# MTA2 (Metastasis-associated protein MTA2) in Homo sapiens [O94776] (entries 1 to 236 of 944)

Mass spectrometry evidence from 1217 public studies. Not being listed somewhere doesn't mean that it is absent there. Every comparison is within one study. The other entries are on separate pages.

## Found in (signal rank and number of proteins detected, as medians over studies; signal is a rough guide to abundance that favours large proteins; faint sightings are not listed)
• SF188 cells | #180 of 2800 (1 study)
• high-grade glioma | #170 of 2300 (1 study)
• NALM-6 cells | #340 of 8100 (1 study)
• Flp-In T-REx 293 cells | #350 of 8300 (1 study)
• embryoid bodies | #350 of 7200 (1 study)
• 1321N1 cells | #460 of 11000 (1 study)
• CHME3 cells | #270 of 3800 (1 study)
• OCI-Ly1 cells | #400 of 7900 (1 study)
• KBM-7 cells | #400 of 7500 (1 study)
• SCC13 cells | #320 of 4400 (1 study)
• HaCaT cells (Homo sapiens with Human alphaherpesvirus 1) | #370 of 5800 (1 study)
• CD8+ CAR-T cells | #410 of 6400 (1 study)
• diffuse intrinsic pontine glioma cells | #260 of 2600 (1 study)
• JJN-3 cells | #490 of 8400 (1 study)
• PEO1 cells | #420 of 6300 (1 study)
• TEX cells | #440 of 6800 (1 study)
• RS4;11 cells | #410 of 5800 (1 study)
• MOLT-4 cells | #430 of 5600 (2 studies, 320 to 540)
• NCI-H929 cells | #540 of 8500 (1 study)
• NCI-H660 cells | #580 of 9500 (1 study)
• CD34+ hematopoietic stem/progenitor cells | #500 of 7000 (1 study)
• HPB-ALL cells | #340 of 3200 (1 study)
• OMM2.3 cells | #350 of 3300 (1 study)
• stem cell-derived cerebral organoids | #460 of 5600 (1 study)
• KMS-34 cells | #420 of 4700 (1 study)
• LS180 cells | #640 of 11000 (1 study)
• SK-MEL-28 cells | #520 of 7000 (2 studies, 490 to 550)
• fibroblasts (Homo sapiens with Human betaherpesvirus 5) | #520 of 6900 (1 study)
• MD55A3 cells | #550 of 7700 (1 study)
• SaOS-2 cells | #470 of 5400 (2 studies, 340 to 600)
• KCNR cells | #610 of 8700 (1 study)
• Huh7 cells (Homo sapiens with SARS coronavirus) | #520 of 6500 (1 study)
• P12-ICHIKAWA cells | #380 of 3300 (1 study)
• fibroblasts (Homo sapiens with human cytomegalovirus) | #540 of 6600 (1 study)
• Ewing sarcoma xenograft tumors (Homo sapiens with Mus musculus) | #500 of 5600 (1 study)
• HSB-2 cells | #380 of 3300 (1 study)
• KM12L4a cells | #500 of 5600 (1 study)
• SK-N-BE(2) cells (Homo sapiens with Human alphaherpesvirus 3) | #500 of 5600 (1 study)
• 293T cells (Homo sapiens with Severe acute respiratory syndrome coronavirus 2) | #590 of 7600 (1 study)
• MAST109 cells | #640 of 8700 (1 study)
• N/TERT-1 keratinocytes | #570 of 6900 (1 study)
• Mast97 cells | #640 of 8700 (1 study)
• acute myeloid leukemia cells | #450 of 4300 (1 study)
• activated CD4+ T cells | #400 of 3400 (1 study)
• urothelial cells (Homo sapiens with BK polyomavirus) | #600 of 7500 (1 study)
• peripheral blood AML blasts | #520 of 5500 (1 study)
• OECM-1 cells | #570 of 6700 (1 study)
• urothelial cells | #600 of 7500 (1 study)
• PL-21 cells | #530 of 5700 (1 study)
• THP-1 macrophages (Homo sapiens with Vaccinia virus) | #600 of 7200 (1 study)
• induced regulatory T cells | #410 of 3500 (1 study)
• RC-K8 cells | #620 of 7800 (1 study)
• MM6 cells | #540 of 5900 (1 study)
• renal proximal tubular epithelial cells (Homo sapiens with BK polyomavirus) | #610 of 7500 (1 study)
• VM-Cub-1 cells | #350 of 2400 (1 study)
• KG-1a cells | #560 of 6000 (1 study)
• HBLAK cells | #360 of 2400 (1 study)
• Kasumi-1 cells | #490 of 4500 (3 studies, 320 to 640)
• renal proximal tubular epithelial cells | #630 of 7500 (1 study)
• T2 cells | #500 of 4700 (1 study)
• SD-1 cells | #550 of 5700 (1 study)
• HFFF2 cells (Homo sapiens with Human betaherpesvirus 5) | #610 of 6800 (1 study)
• ME-1 cells | #570 of 5800 (1 study)
• Huh7 cells (Homo sapiens with MERS coronavirus) | #620 of 6900 (1 study)
• cortical plate | #380 of 2600 (1 study)
• THP-1 cells (Homo sapiens with Semliki Forest virus) | #530 of 4900 (1 study)
• MOLT-16 cells | #440 of 3400 (1 study)
• CD4+CCR6+ T cells | #540 of 5000 (1 study)
• 1BR3-hTERT cells | #660 of 7400 (1 study)
• OCI-AML5 cells | #590 of 5900 (1 study)
• thymus | #430 of 3100 (1 study)
• CD4+ T cells | #560 of 5200 (4 studies, 340 to 820)
• MCF7 and T47D cells | #670 of 7400 (1 study)
• spleen | #450 of 3200 (1 study)
• MDA-MB-231-LM2 cells | #590 of 5600 (1 study)
• T-ALL cells | #550 of 4800 (2 studies, 370 to 720)
• CCRF-CEM cells | #480 of 3600 (1 study)
• Huh7 cells | #670 of 7200 (11 studies, middle half 580 to 1200)
• BLM cells | #700 of 7700 (1 study)
• HCCLM3 cells | #610 of 5800 (1 study)
• SK-MEL-147 cells | #720 of 8000 (1 study)
• ERα-CALUX cells | #560 of 4700 (1 study)
• MEL202 R625G-DEG cells | #720 of 7900 (1 study)
• SNU-C5 cells (Homo sapiens with Escherichia coli) | #780 of 9100 (1 study)
• PLB-985 cells | #630 of 5900 (1 study)
• cancer cell lines | #680 of 6900 (2 studies, 580 to 790)
• osteosarcoma cells | #690 of 7100 (1 study)
• ML-2 cells | #630 of 5800 (1 study)
• U1 cells (Homo sapiens with Human immunodeficiency virus 1) | #660 of 6400 (1 study)
• MOLM-13 cells | #580 of 4800 (4 studies, 400 to 1300)
• KARPAS-45 cells | #480 of 3400 (1 study)
• LP-1 cells | #750 of 8100 (1 study)
• testis | #640 of 5700 (1 study)
• EOL-1 cells | #650 of 5900 (1 study)
• OCI-AML2 cells | #610 of 5200 (2 studies, 490 to 740)
• PEER cells | #490 of 3400 (1 study)
• 92-1 cells | #460 of 2900 (1 study)
• SW1710 cells | #430 of 2500 (1 study)
• luminal progenitor cells | #650 of 5800 (1 study)
• SNU-C5 cells | #760 of 8000 (1 study)
• SK-MEL-239 cells | #590 of 4700 (1 study)
• SKM-1 cells | #670 of 6000 (1 study)
• peripheral blood leukocytes | #550 of 4100 (1 study)
• U937 cells | #640 of 5400 (6 studies, 420 to 1400)
• RPMI-8226 cells | #610 of 4900 (3 studies, 460 to 870)
• KYSE-270 cells | #790 of 8300 (1 study)
• HL-60 cells | #590 of 4600 (6 studies, 450 to 710)
• soleus muscle | #670 of 5800 (1 study)
• tumor | #690 of 6200 (1 study)
• LNCaP AI cells | #720 of 6700 (1 study)
• OPM-2 cells | #790 of 8100 (1 study)
• cervical squamous cell carcinoma cells | #700 of 6300 (1 study)
• KG-1 cells | #690 of 6000 (1 study)
• MDA-MB-468 cells | #660 of 5600 (5 studies, 530 to 1200)
• K562 cells | #690 of 5900 (23 studies, middle half 610 to 860)
• SEM cells | #810 of 8100 (1 study)
• THP-1 cells | #600 of 4400 (19 studies, middle half 490 to 720)
• HAP1 cells | #760 of 7000 (12 studies, middle half 650 to 840)
• Mono-Mac-6 cells | #700 of 6000 (1 study)
• LOUCY cells | #550 of 3600 (1 study)
• lymphoblastoid cells | #550 of 3600 (2 studies, 510 to 590)
• neural stem cells | #830 of 8400 (2 studies, 680 to 990)
• JeKo-1 cells | #680 of 5500 (1 study)
• MDA-MB-435 cells | #410 of 2000 (1 study)
• TT cells | #830 of 8100 (1 study)
• ALL-SIL cells | #530 of 3300 (1 study)
• NB1 cells | #860 of 8300 (2 studies, 560 to 1200)
• Hep3B2.1-7 cells | #770 of 6600 (1 study)
• OV81.2 cells | #800 of 7200 (1 study)
• bladder cancer cell lines | #660 of 4900 (1 study)
• QBI-293 cells | #800 of 7000 (1 study)
• SET-2 cells | #730 of 5900 (1 study)
• Hs 578T cells | #720 of 5600 (2 studies, 620 to 820)
• regulatory T cells | #530 of 3100 (1 study)
• HEL92.1.7 cells | #730 of 5800 (1 study)
• breast cell lines | #470 of 2300 (1 study)
• HLE-B3 cells | #660 of 4600 (1 study)
• Merkel cell carcinoma xenograft tumor (Homo sapiens with Mus musculus) | #1000 of 11000 (1 study)
• A375 cells | #740 of 5900 (14 studies, middle half 670 to 980)
• low-grade serous ovarian carcinoma cell lines | #720 of 5500 (1 study)
• CD3+ T cells | #540 of 3100 (1 study)
• neuroblastoma cells | #500 of 2700 (2 studies, 370 to 640)
• C-28/I2 cells | #600 of 3800 (1 study)
• gastric cancer cell lines | #850 of 7500 (1 study)
• OCI-AML3 cells | #640 of 4300 (3 studies, 400 to 1200)
• SK-MEL-2 cells | #790 of 6600 (1 study)
• BT-549 cells | #750 of 5900 (4 studies, 460 to 1400)
• Panc 10.05 cells | #730 of 5500 (1 study)
• peripheral blood leukemia cells | #740 of 5600 (3 studies, 540 to 780)
• naive T cells | #730 of 5400 (1 study)
• SK-N-BE(2) cells | #800 of 6600 (2 studies, 510 to 1100)
• TIG-3 cells | #810 of 6700 (1 study)
• 293T cells | #730 of 5400 (2 studies, 600 to 860)
• HUVEC-CS cells | #770 of 5900 (1 study)
• HK-2 cells (Homo sapiens with Severe acute respiratory syndrome coronavirus 2) | #660 of 4300 (1 study)
• WaGa cells (Homo sapiens with Merkel cell polyomavirus) | #640 of 4200 (1 study)
• CD4+ CAR-T cells | #720 of 5100 (1 study)
• RKO cells | #730 of 5200 (9 studies, middle half 440 to 870)
• Jurkat cells | #710 of 5000 (18 studies, middle half 600 to 860)
• SIG-M5 cells | #780 of 5800 (1 study)
• UT-7 cells | #780 of 5900 (1 study)
• GP2d cells | #800 of 6200 (1 study)
• A375R cells | #770 of 5600 (1 study)
• RD cells (Homo sapiens with Enterovirus A71) | #520 of 2600 (1 study)
• pancreatic neuroendocrine neoplasm | #860 of 7000 (1 study)
• neural progenitor cells | #830 of 6500 (4 studies, 640 to 1400)
• SNU-423 cells | #840 of 6600 (1 study)
• giant cell tumor of bone cells | #870 of 7000 (1 study)
• articular chondrocytes | #890 of 7200 (1 study)
• fibroblasts (Homo sapiens with Murine respirovirus) | #890 of 7300 (1 study)
• WM239A cells | #890 of 7200 (1 study)
• HSMM-C3 cells | #670 of 4100 (1 study)
• COR-L24 cells | #980 of 8500 (1 study)
• K029A cells | #860 of 6600 (1 study)
• MM.1S cells | #800 of 5600 (8 studies, middle half 640 to 1100)
• Ewing sarcoma cells | #910 of 7300 (1 study)
• AC16 cells (Homo sapiens with Severe acute respiratory syndrome coronavirus 2) | #700 of 4400 (1 study)
• leukemic stem/progenitor cells | #940 of 7800 (1 study)
• embryonic stem cells | #900 of 7100 (6 studies, 640 to 2400)
• iPSC-derived neuronal cells | #940 of 7600 (1 study)
• A673 cells | #830 of 5900 (2 studies, 800 to 850)
• AMO-1 cells | #680 of 3900 (2 studies, 480 to 880)
• iPSC-derived neural cells | #980 of 8300 (1 study)
• MKL-1 cells (Homo sapiens with Merkel cell polyomavirus) | #680 of 3900 (1 study)
• conventional CD4+ T cells | #590 of 3000 (1 study)
• SW620 cells | #770 of 5000 (6 studies, 370 to 1200)
• A1847 cells | #720 of 4400 (1 study)
• SUP-T1 cells | #570 of 2700 (2 studies, 420 to 710)
• NCI-H1975 cells | #810 of 5500 (2 studies, 590 to 1000)
• mesenchymal stem cells | #910 of 6900 (2 studies, 710 to 1100)
• epithelial cells | #590 of 2900 (1 study)
• HMy2.C1R cells | #970 of 7700 (1 study)
• BPH1 cells | #440 of 1600 (1 study)
• Flp-In 293 cells | #970 of 7700 (1 study)
• 22Rv1 cells | #790 of 5100 (9 studies, middle half 650 to 1300)
• SW480 cells | #900 of 6500 (9 studies, middle half 720 to 1400)
• SUM159PT cells | #830 of 5600 (6 studies, 460 to 1300)
• SW480 and SW620 cells | #680 of 3700 (1 study)
• glioma stem cells | #940 of 7000 (3 studies, 680 to 1200)
• telencephalic organoids | #860 of 5900 (1 study)
• mobilized peripheral blood CD34+ cells | #1000 of 8300 (1 study)
• PSN1 cells | #1100 of 8900 (1 study)
• AC16 cells | #910 of 6500 (2 studies, 630 to 1200)
• CD34+ bone marrow cells | #720 of 4100 (1 study)
• RH36 cells | #740 of 4300 (1 study)
• cultured cancer cells | #1000 of 8300 (1 study)
• ovarian clear cell carcinoma cells | #890 of 6100 (1 study)
• lymphoma cell lines | #1100 of 9100 (1 study)
• MDA-MB-231 cells | #770 of 4600 (36 studies, middle half 620 to 1100)
• HMC3 cells | #1000 of 8100 (2 studies, 690 to 1400)
• kidney tubular epithelial cells | #1100 of 9200 (1 study)
• ventricular zone | #580 of 2600 (1 study)
• MV4-11 cells | #920 of 6300 (6 studies, 420 to 1100)
• LS174T cells | #790 of 4700 (2 studies, 750 to 840)
• HT-1080 cells | #820 of 5000 (5 studies, 350 to 2100)
• MEG-01 cells | #990 of 7300 (2 studies, 770 to 1200)
• T-REx-293 cells | #970 of 7100 (2 studies, 950 to 1000)
• SeAx cells | #680 of 3500 (1 study)
• NBL-S cells | #730 of 3900 (1 study)
• anterior lens capsule | #860 of 5500 (1 study)
• HEK293T cells | #840 of 5200 (47 studies, middle half 630 to 1200)
• NCI-H1568 cells | #990 of 7200 (1 study)
• LM2 cells | #1000 of 7400 (1 study)
• AML cells | #910 of 5800 (4 studies, 820 to 1500)
• pleura | #890 of 5500 (1 study)
• LS1034 cells | #1100 of 7900 (1 study)
• PNT1A cells | #880 of 5300 (1 study)
• peripheral blood mononuclear cells | #930 of 5900 (5 studies, 360 to 2000)
• SK-BR-3 cells | #900 of 5600 (3 studies, 680 to 1500)
• OV231 cells | #1000 of 7200 (1 study)
• HEK293 cells | #930 of 5900 (49 studies, middle half 830 to 1100)
• Huh7 cells (Homo sapiens with Severe acute respiratory syndrome coronavirus 2) | #930 of 5900 (2 studies, 630 to 1200)
• iPSC-derived macrophages | #880 of 5300 (3 studies, 840 to 1600)
• memory T cells | #900 of 5500 (1 study)
• iPSC-derived cardioids | #820 of 4600 (1 study)
• prostate cancer cells | #820 of 4500 (4 studies, 750 to 930)